## Mus musculus Protein-glutamine gamma-glutamyltransferase K (Tgm1)

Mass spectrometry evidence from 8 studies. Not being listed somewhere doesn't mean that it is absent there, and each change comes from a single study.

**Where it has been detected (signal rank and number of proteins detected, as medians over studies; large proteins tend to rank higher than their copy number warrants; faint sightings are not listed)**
• saliva  rank 300 of 2700 (1 study)
• tear fluid  rank 400 of 1100 (1 study)
• forepaw  rank 760 of 3500 (1 study)
• back skin  rank 890 of 3600 (1 study)
• ear dermis  rank 900 of 2000 (1 study)
• back skin dermis  rank 930 of 1900 (1 study)
• skin  rank 1300 of 2600 (3 studies, 360 to 1500)

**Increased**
• 4 weeks vs 1 week of age, in liver of C57BL/6J mice: 2.1× (n=10)
• imiquimod with vehicle gel vs vehicle gel only, in back skin of adult mice: 1.8× (n=6)
• 4 weeks vs 1 week of age, in spleen of C57BL/6J mice: 2.3× (n=10)

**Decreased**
• cligosiban vs vehicle gel, both with imiquimod, in back skin of adult mice: 1.6× (n=6)
• anti-IL-17RA antibody vs vehicle gel, both with imiquimod, in back skin of adult mice: 1.7× (n=6)